## Escherichia coli sbmA, Peptide antibiotic transporter SbmA

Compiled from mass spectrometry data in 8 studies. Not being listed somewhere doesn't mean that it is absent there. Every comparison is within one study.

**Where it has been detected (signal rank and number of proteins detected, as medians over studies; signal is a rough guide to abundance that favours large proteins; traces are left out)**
- cultured cells | rank 1500 of 2200 (3 studies, 1500 to 1700)
- biofilm | rank 1600 of 2400 (1 study)

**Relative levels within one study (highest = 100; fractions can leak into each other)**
- fractions of cultured cells: membrane vesicles, gradient fraction 4 100, membrane vesicles, gradient fraction 3 84, membrane vesicles, gradient fraction 5 81, membrane vesicles, gradient fraction 2 68, down to membrane vesicles 34

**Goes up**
- TMN vs water control — biofilms of Escherichia coli strain Ec223 — 2.9× (n=4)
- hfq deletion vs wild type — Escherichia coli K-12 MG1655 cells grown in Gutnick minimal medium and nitrogen-starved for 24 h — 6.1× (n=3)
- nitroxoline-resistant mutant M1 vs wild type — Escherichia coli ATCC 25922 grown to early stationary phase in Mueller-Hinton broth — 7.7× (n=4)
- nitroxoline-resistant mutant M10 vs wild type — Escherichia coli ATCC 25922 grown to early stationary phase in Mueller-Hinton broth — 8.9× (n=4)
- tolC ybjP double deletion vs wild type, exponential phase — Escherichia coli BW25113 cells grown in Mueller Hinton broth, exponential phase — 1.8× (n=3)
- tsp deletion vs wild type — Escherichia coli K-12 MG1655 cells in late stationary phase LB culture — 1.9× (n=3)